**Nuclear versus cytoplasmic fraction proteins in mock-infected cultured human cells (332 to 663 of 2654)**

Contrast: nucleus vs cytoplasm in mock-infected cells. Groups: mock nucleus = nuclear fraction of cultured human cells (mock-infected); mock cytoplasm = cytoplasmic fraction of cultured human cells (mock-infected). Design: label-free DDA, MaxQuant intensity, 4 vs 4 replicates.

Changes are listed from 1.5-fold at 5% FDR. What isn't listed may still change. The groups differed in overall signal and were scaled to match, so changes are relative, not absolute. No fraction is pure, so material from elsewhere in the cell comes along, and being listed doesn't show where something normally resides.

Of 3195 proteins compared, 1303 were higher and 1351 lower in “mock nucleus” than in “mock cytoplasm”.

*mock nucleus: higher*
PRP4K: 150x, 4/4 agree; NOC2L: 150x, 4/4 agree; NXF1: 150x, 4/4 agree; PHIP: 150x, 4/4 agree; NOP16: 140x, 4/4 agree; PPHLN1: 140x, 4/4 agree; RIF1: 140x, 4/4 agree; NUP160: 140x, 4/4 agree; DDX52: 140x, 4/4 agree; RRP1B: 140x, 4/4 agree; COQ6: 140x, 4/4 agree; VIRMA: 140x, 4/4 agree; SUN1: 140x, 4/4 agree; SUGP2: 140x, 4/4 agree; SRSF7: 130x, 4/4 agree; RRP1: 130x, 4/4 agree; WDR75: 130x, 4/4 agree.
NUP98: 130x, 4/4 agree; HNRNPC: 130x, 4/4 agree; SAFB: 130x, 4/4 agree; TRA2B: 130x, 4/4 agree; DSG2: 130x, 4/4 agree; H2AC21: 130x, 4/4 agree; RCL1: 130x, 4/4 agree; HNRNPDL: 130x, 4/4 agree; WDR33: 130x, 4/4 agree; LYAR: 130x, 4/4 agree; NIFK: 130x, 4/4 agree; ZMYND8: 130x, 4/4 agree; FTSJ3: 130x, 4/4 agree; NOL8: 130x, 4/4 agree; DDX47: 120x, 4/4 agree; PKP2: 120x, 4/4 agree; POGZ: 120x, 4/4 agree.
RBM14: 120x, 4/4 agree; NUMA1: 120x, 4/4 agree; YTHDC1: 120x, 4/4 agree; TOP2A: 120x, 4/4 agree; BOP1: 120x, 4/4 agree; HNRNPL: 120x, 4/4 agree; RPL7L1: 110x, 4/4 agree; SMARCA5: 110x, 4/4 agree; DDX56: 110x, 4/4 agree; KNOP1: 110x, 4/4 agree; UTP18: 110x, 4/4 agree; NSA2: 110x, 4/4 agree; THOC7: 110x, 4/4 agree; NOP58: 110x, 4/4 agree; RBM28: 110x, 4/4 agree; ADNP: 110x, 4/4 agree; HNRNPUL2: 110x, 4/4 agree.
NBN: 110x, 4/4 agree; SART1: 110x, 4/4 agree; AHCTF1: 110x, 4/4 agree; PHF14: 100x, 4/4 agree; TBL3: 100x, 4/4 agree; STRBP: 100x, 4/4 agree; THRAP3: 100x, 4/4 agree; SAFB2: 100x, 4/4 agree; POLR1G: 100x, 4/4 agree; TCF20: 100x, 4/4 agree; PINX1: 100x, 4/4 agree; HNRNPH3: 100x, 4/4 agree; SPOUT1: 100x, 4/4 agree; SCML2: 100x, 4/4 agree; HEATR1: 100x, 4/4 agree; PRPF40A: 100x, 4/4 agree; SRSF10: 99x, 4/4 agree.
NOL11: 99x, 4/4 agree; TOP1: 99x, 4/4 agree; DDX50: 97x, 4/4 agree; AQR: 96x, 4/4 agree; MYBBP1A: 96x, 4/4 agree; ZFR: 95x, 4/4 agree; RBM12B: 94x, 4/4 agree; ELAVL1: 93x, 4/4 agree; RBM15: 93x, 4/4 agree; DDX21: 92x, 4/4 agree; SMARCA1: 92x, 4/4 agree; PRPF38A: 91x, 4/4 agree; BAZ2A: 91x, 4/4 agree; HNRNPR: 90x, 4/4 agree; SUZ12: 88x, 4/4 agree; RBM10: 88x, 4/4 agree; MFAP1: 88x, 4/4 agree.
KDM2A: 86x, 4/4 agree; DDX24: 86x, 4/4 agree; PLRG1: 85x, 4/4 agree; CUX1: 85x, 4/4 agree; INTS11: 83x, 4/4 agree; ZMYM4: 83x, 4/4 agree; HNRNPA3: 83x, 4/4 agree; JUP: 83x, 4/4 agree; PPP1R9B: 82x, 4/4 agree; CCAR1: 82x, 4/4 agree; RRP15: 80x, 4/4 agree; VIM: 79x, 4/4 agree; GNG12: 79x, 4/4 agree; KRR1: 78x, 4/4 agree; HMGN3: 78x, 4/4 agree; DCAF13: 77x, 4/4 agree; TRIM24: 77x, 4/4 agree.
TEX10: 77x, 4/4 agree; CCDC137: 77x, 4/4 agree; TFCP2: 76x, 4/4 agree; ESF1: 76x, 4/4 agree; DDX54: 75x, 4/4 agree; KIF22: 75x, 4/4 agree; NOL9: 75x, 4/4 agree; FIP1L1: 73x, 4/4 agree; KIF20A: 73x, 4/4 agree; NOL7: 73x, 4/4 agree; CBX5: 72x, 4/4 agree; GNL2: 71x, 4/4 agree; CHTOP: 71x, 4/4 agree.

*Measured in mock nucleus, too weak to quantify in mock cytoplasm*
SAP130: 4/4 replicates; PAG1: 4/4 replicates; DDX31: 4/4 replicates; DNMT3B: 4/4 replicates; INTS1: 4/4 replicates; TTF1: 4/4 replicates; APTX: 4/4 replicates; NOP9: 4/4 replicates; DNMT3A: 4/4 replicates; SETD2: 4/4 replicates; INTS10: 4/4 replicates; CEP131: 4/4 replicates; PI4KA: 4/4 replicates; CACNA2D1: 4/4 replicates; KAT6A: 4/4 replicates; ZMYND11: 4/4 replicates; KDM5B: 4/4 replicates; AKAP17A: 4/4 replicates; RNF169: 4/4 replicates; TAF5: 4/4 replicates; HOXC9: 4/4 replicates; INTS6: 4/4 replicates; FYTTD1: 4/4 replicates; NSMCE3: 4/4 replicates.
GTF2H4: 4/4 replicates; LACTB: 4/4 replicates; MCM10: 4/4 replicates; ISG20L2: 4/4 replicates; NEXN: 4/4 replicates; CLK3: 4/4 replicates; SHPRH: 4/4 replicates; TEFM: 4/4 replicates.

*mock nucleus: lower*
SKIC3: 19x, 3/3 agree; TXNL1: 19x, 4/4 agree; COASY: 19x, 4/4 agree; CA2: 19x, 4/4 agree; MPDU1: 19x, 4/4 agree; NRDC: 19x, 4/4 agree; SUCLA2: 19x, 4/4 agree; DUS3L: 19x, 3/3 agree; GARS1: 18x, 4/4 agree; AKAP12: 18x, 4/4 agree; PYGB: 18x, 3/3 agree; PFKM: 18x, 4/4 agree.
STAT3: 18x, 3/3 agree; ALDH9A1: 18x, 3/3 agree; UBE2C: 18x, 3/3 agree; SCAMP1: 18x, 3/3 agree; SGTA: 18x, 3/3 agree; PGM2: 18x, 3/3 agree; PAK2: 17x, 3/3 agree; CAST: 17x, 3/3 agree; UFC1: 17x, 2/2 agree; SOD1: 17x, 3/3 agree; EXOC7: 17x, 4/4 agree; PSMC5: 17x, 4/4 agree.
PREP: 17x, 4/4 agree; TBC1D10B: 17x, 3/3 agree; POR: 17x, 2/2 agree; ACOT7: 17x, 4/4 agree; PGM1: 17x, 3/3 agree; TALDO1: 17x, 3/3 agree; MPI: 16x, 3/3 agree; CMPK1: 16x, 3/3 agree; PGLS: 16x, 3/3 agree; STAT1: 16x, 3/3 agree; ATP5ME: 16x, 2/2 agree; ALDH1A2: 16x, 4/4 agree.
TUBA1C: 16x, 4/4 agree; PTPN11: 16x, 2/2 agree; GOT1: 16x, 4/4 agree; ALDH1B1: 16x, 2/2 agree; PSMB7: 16x, 3/3 agree; TTC1: 16x, 4/4 agree; THOP1: 16x, 4/4 agree; PBK: 16x, 3/3 agree; GLS: 16x, 3/3 agree; UCHL3: 16x, 4/4 agree; CCDC43: 16x, 4/4 agree; PI4K2A: 16x, 3/3 agree.
ATP5F1C: 16x, 4/4 agree; AKT2: 16x, 2/2 agree; HSD17B12: 16x, 4/4 agree; HYOU1: 16x, 4/4 agree; PPP4C: 16x, 3/3 agree; ACOT1/ACOT2: 16x, 4/4 agree; NIBAN2: 15x, 2/2 agree; NDRG1: 15x, 4/4 agree; KYAT3: 15x, 2/2 agree; APMAP: 15x, 4/4 agree; NAE1: 15x, 3/3 agree; COLGALT1: 15x, 4/4 agree.
SACM1L: 15x, 4/4 agree; GSR: 15x, 4/4 agree; LSS: 15x, 3/3 agree; SH3GL1: 15x, 3/3 agree; PPT1: 15x, 4/4 agree; PSMG2: 15x, 2/2 agree; CAB39: 15x, 3/3 agree; DNM1L: 14x, 4/4 agree; ASNS: 14x, 4/4 agree; PFKL: 14x, 3/3 agree; TTC4: 14x, 3/3 agree; CYB5A: 14x, 4/4 agree.
UBE2M: 14x, 4/4 agree; GET3: 14x, 4/4 agree; SLC1A5: 14x, 4/4 agree; NSFL1C: 14x, 4/4 agree; ARL1: 14x, 4/4 agree; DCTN1: 14x, 4/4 agree; PAFAH1B1: 14x, 2/2 agree; ACO2: 14x, 4/4 agree; ISOC1: 14x, 3/3 agree; GRPEL1: 14x, 4/4 agree; DRG2: 14x, 4/4 agree; GPSM1: 14x, 4/4 agree.
UGGT1: 13x, 4/4 agree; CUTA: 13x, 4/4 agree; SCP2: 13x, 4/4 agree; GART: 13x, 4/4 agree; TXNDC12: 13x, 4/4 agree; CBS: 13x, 2/2 agree; TOR1AIP2: 13x, 2/2 agree; COPG1: 13x, 4/4 agree; HACL1: 13x, 3/3 agree; GANAB: 13x, 4/4 agree; DBI: 13x, 2/2 agree; PFAS: 13x, 4/4 agree.
NAA25: 13x, 4/4 agree; NASP: 13x, 4/4 agree; NHERF1: 13x, 4/4 agree; HUWE1: 13x, 4/4 agree; CARHSP1: 13x, 4/4 agree; AARSD1: 13x, 2/2 agree; PIGS: 13x, 4/4 agree; UBA6: 13x, 3/3 agree; TYMS: 13x, 4/4 agree; SPAG9: 13x, 4/4 agree; RCN2: 12x, 4/4 agree; ACSL3: 12x, 4/4 agree.
ARL8B: 12x, 4/4 agree; PPP1R2/PPP1R2B: 12x, 4/4 agree; TP53RK: 12x, 2/2 agree; ATP2B1: 12x, 3/3 agree; ADPRS: 12x, 4/4 agree; SKIC2: 12x, 4/4 agree; RPS6KA3: 12x, 4/4 agree.

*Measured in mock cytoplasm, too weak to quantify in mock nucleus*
PPM1B: 4/4 replicates; NEK9: 4/4 replicates; PSPH: 4/4 replicates; METTL2B: 4/4 replicates; IFT25: 4/4 replicates; CMBL: 4/4 replicates; MAP2K4: 4/4 replicates; PYCR3: 4/4 replicates; USP19: 4/4 replicates.
MRPL1: 4/4 replicates; NUDT4: 4/4 replicates; GCLC: 4/4 replicates; PDCL3: 4/4 replicates; GNS: 4/4 replicates; LPP: 4/4 replicates; PLOD2: 4/4 replicates; FDXR: 4/4 replicates; COMT: 4/4 replicates.
UBXN4: 4/4 replicates; ERCC6L: 4/4 replicates; AK3: 4/4 replicates; TKFC: 4/4 replicates; SZRD1: 4/4 replicates; SMG9: 4/4 replicates; MICALL1: 4/4 replicates; TIGAR: 4/4 replicates; PREB: 4/4 replicates.
TMX3: 4/4 replicates; OSBPL11: 4/4 replicates; LTN1: 4/4 replicates; PDK3: 4/4 replicates; YIPF3: 4/4 replicates; GLDC: 4/4 replicates; LMF2: 4/4 replicates; WDR41: 4/4 replicates; RAB23: 4/4 replicates.
ARHGAP1: 4/4 replicates; FBXO22: 4/4 replicates; BTAF1: 4/4 replicates; LCLAT1: 4/4 replicates; RMDN1: 4/4 replicates; SBNO1: 4/4 replicates; RAP1GDS1: 4/4 replicates; RALGAPB: 4/4 replicates; FAH: 4/4 replicates.
RABGGTA: 4/4 replicates; EIF4EBP1: 4/4 replicates; PDXP: 4/4 replicates; RABEP1: 4/4 replicates; PC: 4/4 replicates; TNPO2: 4/4 replicates; DCPS: 4/4 replicates; PMVK: 4/4 replicates; RIC8A: 4/4 replicates.
TDRKH: 4/4 replicates; ACBD7: 4/4 replicates; PLBD2: 4/4 replicates; FKBP2: 4/4 replicates; COA4: 4/4 replicates; SDSL: 4/4 replicates; SRA1: 4/4 replicates; CAMLG: 4/4 replicates; AMFR: 4/4 replicates.
QTRT2: 4/4 replicates; AKT1S1: 4/4 replicates; GGCX: 4/4 replicates; HEBP1: 4/4 replicates; DNPEP: 4/4 replicates; FXN: 4/4 replicates; SCLY: 4/4 replicates.